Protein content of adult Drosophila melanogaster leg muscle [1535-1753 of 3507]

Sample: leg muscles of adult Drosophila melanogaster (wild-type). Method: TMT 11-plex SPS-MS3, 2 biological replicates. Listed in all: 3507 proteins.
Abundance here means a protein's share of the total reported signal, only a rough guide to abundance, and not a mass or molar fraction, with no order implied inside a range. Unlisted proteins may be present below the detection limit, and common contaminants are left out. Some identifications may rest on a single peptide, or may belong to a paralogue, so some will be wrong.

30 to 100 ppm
gene	protein id	protein
152078_at	Q9VMC6	glutaryl-CoA dehydrogenase (ETF)
A0A1B2AIX7	A0A1B2AIX7	GEO04306p1
A0A1B2AJ64	A0A1B2AJ64	GEO10165p1
A0A1B2AJA9	A0A1B2AJA9	GEO07782p1
AIMP1	A1Z7K8	AaRS-interacting multifunctional protein 1
Alr	Q8SX43	Sulfhydryl oxidase
anon-WO0140519.48	Q9VFN5	10 kDa heat shock protein, mitochondrial
Arpc1	O97182	Actin-related protein 2/3 complex subunit
Arpc2	X2JAI2	Arp2/3 complex 34 kDa subunit
AsnRS-m	Q7JZR5	Asparaginyl-tRNA synthetase, mitochondrial
asrij	A0A0B4KF31	Asrij, isoform B
BBS9	B7YZM8	Uncharacterized protein
BEST:LD29996	Q9VNA3	GH21273p
beta-Man	Q9VMY5	Beta-Mannosidase, isoform A
BG:DS00941.11	Q961T9	GH07914p
Ca-beta	M9ND67	Ca2+-channel-protein-beta-subunit, isoform Q
CAH1	Q9V396	Carbonic anhydrase 1
Catsup	Q2EJQ2	Catsup protein
CG11955	Q95SR0	Aminopeptidase
CG15066	A4VA55	IM23
CG1598	Q8IH28	GM18141p
CG18508-RA	F3YDJ5	AT03885p
CG2059	Q0E5L8	sn-1-specific diacylglycerol lipase ABHD11
CG2064-RA	C1C590	FI07747p
CG2159	Q8I941	GH16843p
CG2885	Q5IFC1	CG2885
CG31126-RA	C6TP91	IP05996p
CG31873	Q1WW96	IP02589p
CG3246	Q8SZM9	RH02901p
CG33097	A0A0B4KFB8	Uncharacterized protein, isoform C
CG34018	A8JNG6	Kazal-like domain-containing protein
CG3476	A0APZ9	CG3476 protein
CG4038	A8E6K0	H/ACA ribonucleoprotein complex subunit
CG5144-RA	T1W135	FI23941p1
CG5154	E1UIC3	CG5154 protein
CG6094	C0MKK6	Large ribosomal subunit protein mL62
CG6718	Q29R25	phospholipase A2
CG9314	C0MII2	CG9314-PA
CG9617	C0MKD5	CG9617-PA
CG9783	A8JQT1	Guanylate cyclase
CG9798	Q95T98	Elongation of very long chain fatty acids protein
CheA75a	Q9VVP3	Chemosensory protein A 75a
CHKov2	Q9VBS0	CHK domain ov2
Cka	M9NEC0	Connector of kinase to AP-1, isoform F
CkIIbeta	M9PHA6	Casein kinase II beta subunit, isoform K
Cox17	Q9VXY5	Cytochrome c oxidase copper chaperone
Cpr47Eb	Q7K0A2	Cuticular protein 47Eb
Cpr49Ah	A1Z8Z7	Cuticular protein 49Ah
Cpsf5	Q0E8G6	Cleavage and polyadenylation specificity factor subunit 5
Cpsf6	M9NF33	Uncharacterized protein, isoform B
cpx	E1JJ33	Complexin, isoform U
CRIF	Q9VP13	CR6-interacting factor
CSN5	A0A0B4KHM2	COP9 signalosome subunit 5, isoform B
Csp	M9PG83	Cysteine string protein, isoform D
CtsL3	Q9VNK6	cathepsin L
Cyt-c-d	M9PD22	Cytochrome c distal, isoform B
D.M.UKP	M9NDP2	GEO07841p1
Dmel\CG10184	Q9VCK6	LD34157p
Dmel\CG11134	M9PEI9	Probable methylthioribulose-1-phosphate dehydratase
Dmel\CG11686	Q9VFX9	GEO11419p1
Dmel\CG11883	A1Z8A7	Uncharacterized protein, isoform A
Dmel\CG12024	M9MRY7	Uncharacterized protein, isoform C
Dmel\CG13601	A0A0B4KGV7	Uncharacterized protein, isoform B
Dmel\CG13907	Q9W0L6	GH22266p
Dmel\CG14483	Q4QPR8	GEO10187p1
Dmel\CG14657	Q9VN63	LD28447p
Dmel\CG14752	A1Z7G2	MIP13653p
Dmel\CG14984	Q9VZK4	GEO10764p1
Dmel\CG15211	Q9VZ71	RE01453p
Dmel\CG15386	Q9VQ88	Uncharacterized protein
Dmel\CG1632	Q9W3H0	Uncharacterized protein, isoform A
Dmel\CG1637	Q9VZ58	Purple acid phosphatase
Dmel\CG16772	Q9VIQ6	FI17342p1
Dmel\CG16986	Q9VZZ5	GEO12033p1
Dmel\CG17026	Q9VUW1	Inositol-1-monophosphatase
Dmel\CG1703	Q9VYW4	ATP-binding cassette sub-family F member 1
Dmel\CG17032	Q9VUV8	RE41485p
Dmel\CG17124	Q9VKQ5	GEO07393p1
Dmel\CG17271	Q9VDI5	Uncharacterized protein, isoform A
Dmel\CG17549	Q0E8P1	Uncharacterized protein, isoform B
Dmel\CG2065	Q7JYX2	NADP-retinol dehydrogenase
Dmel\CG2111	Q9W2S7	Aminopeptidase
Dmel\CG2200	X2JER0	dipeptidase E
Dmel\CG2818	Q9VQU3	LD22655p
Dmel\CG3061	Q9VFP0	RH07106p
Dmel\CG34132	Q0E8V7	Mitochondrial import inner membrane translocase subunit
Dmel\CG3420	Q8SYQ8	RE40412p
Dmel\CG34331	Q9W5X3	Uncharacterized protein, isoform B
Dmel\CG34338	A8JV15	Uncharacterized protein
Dmel\CG3663	Q9W127	Isochorismatase domain-containing protein 1
Dmel\CG3967	M9PEN1	Alpha-tubulin N-acetyltransferase
Dmel\CG4186	Q9VPC2	Coiled-coil-helix-coiled-coil-helix domain-containing protein 7
Dmel\CG42780	X2JAR4	Uncharacterized protein, isoform B
Dmel\CG5316	A0A1Z1CGZ3	Aprataxin, isoform E
Dmel\CG5381	Q9VKZ6	Uncharacterized protein, isoform A
Dmel\CG5510	Q9VCC2	RE50040p
Dmel\CG5597	Q9W1H6	GH04238p
Dmel\CG5599	Q9VXY3	Dihydrolipoamide acetyltransferase component of pyruvate dehydrogenase complex
Dmel\CG5611	Q9VB17	IP11341p
Dmel\CG5787	Q9VK59	LD23647p
Dmel\CG6125	Q9VF65	Uncharacterized protein, isoform A
Dmel\CG6656	Q9VD68	GH19849p
Dmel\CG6983	Q9VSK4	Adipose-secreted signaling protein
Dmel\CG6984	Q7K1C3	Enoyl-CoA hydratase domain-containing protein 3, mitochondrial
Dmel\CG7071	Q8SXS0	RE40914p
Dmel\CG7332	X2JL49	Ubiquitin carboxyl-terminal hydrolase MINDY
Dmel\CG7382	Q9VMR0	Mitochondrial import inner membrane translocase subunit Tim21
Dmel\CG7632	Q9VP50	SD17025p
Dmel\CG8132	Q9VHE4	omega-amidase
Dmel\CG9029	Q9VML7	Uncharacterized protein, isoform A
Dmel\CG9705	M9PFS8	GEO05625p1
DmRH5	Q8MZI3	RNA helicase
Dm_3R:88623	Q0KI39	FI16806p1
DnaJ-1	Q86DS7	DNAJ-1
EG:131F2.3	O96824	EG:131F2.3 protein
EG:132E8.3	O76877	EG:132E8.3 protein
EG:BACR7A4.14	Q9U1L2	EG:BACR7A4.14 protein
eIF4E1	M9PBZ9	Eukaryotic translation initiation factor 4E1, isoform H
elav	M9NFP7	Embryonic lethal abnormal vision, isoform D
EloC	Q7JWD6	Elongin C, isoform A
Elp4	Q9VMQ7	Elongator complex protein 4
Elp6	Q9VFW4	Elongator complex protein 6
endos	Q9VUB8	Endosulfine, isoform A
Exo84	Q8SWU0	Exocyst complex component 8
Faf2	Q9VJ58	Fas-associated factor 2, isoform A
FASN2	Q9VQL6	Fatty acid synthase 2, isoform A
fit	Q9VD66	Female-specific independent of transformer
fmt	M9PEB1	Uncharacterized protein, isoform B
Fum3	Q9VTI5	fumarate hydratase
Gcat	Q8SXK3	RE16411p
GckIII	Q8IGS1	non-specific serine/threonine protein kinase
Ggamma30A	E1JHC4	Guanine nucleotide-binding protein subunit gamma
gish	Q8INB6	Gilgamesh, isoform C
Gpat4	A0A0B4LHH1	Uncharacterized protein, isoform E
Hacd1	Q9VKD2	Very-long-chain (3R)-3-hydroxyacyl-CoA dehydratase
hebe	Q7K568	GH10642p
IleRS	Q8MSW0	Isoleucyl-tRNA synthetase, isoform A
IM33	Q9VQT8	Immune induced molecule 33, isoform A
krimp	L0CPQ0	KRIMP
l(1)G0289	Q9W2V9	LD40707p
l(3)mbn	A0A0S0WNZ2	Lethal (3) malignant blood neoplasm, isoform E
Lectin-galC1	Q94881	Galactose specific C-type lectin
LManI	Q9VKV2	Alpha-mannosidase
lolal	E1JGK7	GEO01604p1
Mal-A6	A1Z7F1	Maltase A6, isoform C
Marc	A1Z803	FI02892p
mask	A0A0B4KHR8	Multiple ankyrin repeats single KH domain, isoform E
Mhcl	Q8INC3	Myosin heavy chain-like, isoform B
Mical	A0A0B4K703	Molecule interacting with CasL, isoform K
Mkk4	O61444	MAP kinase kinase 4, isoform A
mor	A0A0B4JDA0	Moira, isoform B
mRpL1	Q9VHT5	Large ribosomal subunit protein uL1m
mRpL16	O46082	EG:63B12.2 protein
mRpL3	Q9VXQ0	Mitochondrial ribosomal protein L3
mRpS5	Q8SYP9	Mitochondrial ribosomal protein S5, isoform A
mst	X2JG23	Misato, isoform B
Mtl	Q7JWS8	AT17867p
Mtp	Q9VIH3	Microsomal triacylglycerol transfer protein
Nak	X2J946	Numb-associated kinase, isoform E
Nap1	Q24150	Nucleosome assembly protein NAP-1
NdufA3	Q9W380	NADH dehydrogenase [ubiquinone] 1 alpha subcomplex subunit 3
Neb-cGP	Q9W2U8	Neb-cGP, isoform A
Nepl18	Q9VAS2	Neprilysin-like 18
nmd	Q9VL02	GH08677p
Nop60B-RC	H5V894	FI18403p1
NUCB1	Q7KQC2	Calcium binding EF-hand protein
O-fut1	A8E6L6	
Obp49a	Q7JVM1	GH25962p
P5cr	Q6NP47	Pyrroline-5-carboxylate reductase
Pbgs	Q9VTV9	Delta-aminolevulinic acid dehydratase
Pc	Q541F9	RE66837p
peg	Q9VDG1	Protein pegasus
Pfrx	Q9VWH7	6-phosphofructo 2-kinase/fructose 2,6-bisphosphatase long form
PIP4K	Q8SXX1	Phosphatidylinositol 5-phosphate 4-kinase, isoform A
Pmi	G4LTX1	GH14535p2
Proc	Q9VLV9	Proctolin
Psc	D0Z760	MIP14548p
PSMG1	Q9VNI4	Proteasome assembly chaperone 1
Pu-RB	C6TP60	RH05939p
Q4QPS4	Q4QPS4	IP03739p
Rab19	O18339	Ras-related protein Rab-43
Rab4	Q7KY04	Rab4 protein
RanGAP	A0A0E3T4A9	Ran GTPase activating protein
REG	Q9V3P3	LD45860p
Scox	Q9VMX4	AT19154p
Sec22	O77434	EG:34F3.8 protein
Sec63	Q9VS57	RE14391p
Sf3a1	Q9VEP9	Splicing factor 3A subunit 1
sicily	Q9VYS5	NADH dehydrogenase (ubiquinone) complex I, assembly factor 6 homolog
Slik	Q8MLP1	Sterile20-like kinase, isoform A
sm	Q6NND8	RE74969p
snRNP-U1-70K	M9PC89	Small ribonucleoprotein particle U1 subunit 70K, isoform C
Snx1	Q8MS29	RE32163p
Sod3	A1Z8K9	Superoxide dismutase
Spase12-RA	C6SUX5	GM01169p
Spt6-RA	B6IDH0	Transcription elongation factor spt6
Srg1	Q9VC22	GEO12018p1
ste24a	Q7K172	CAAX prenyl protease
svr	P42787	Carboxypeptidase D
Syt1	X2J979	Synaptotagmin 1, isoform H
Tango1	X2J786	Transport and golgi organization 1, isoform D
Tango11	E2QCK0	Transport and golgi organization 11, isoform B
Tap42	Q9VJZ5	LD07294p
Tbh	X2JIW9	Tyramine beta hydroxylase, isoform C
Tim23	Q8MRW1	SD19278p
Tim8	X2JB87	Mitochondrial import inner membrane translocase subunit
Tim9a	X2JEU5	Mitochondrial import inner membrane translocase subunit
Tmem208	A1ZA77	Transmembrane protein 208
tobi	Q9VBR6	RE74917p
tral	M9PFF9	Trailer hitch, isoform D
TRAM	Q9W5C2	Translocating chain-associated membrane protein
Tsp42El	Q7K527	Tetraspanin
Ttd14	A8DYI2	TRPL translocation defect 14, isoform C
Uck	B7Z0P8	Uncharacterized protein, isoform B
Ugt35B1	Q9VGT0	UDP-glucuronosyltransferase
Uqcc1	Q9VRZ7	Ubiquinol-cytochrome c reductase complex assembly factor 1
Vajk1	Q9V3G8	RH73259p
Vdup1	Q0E8K8	FI21816p1
yuri	Q8IHC0	AT15149p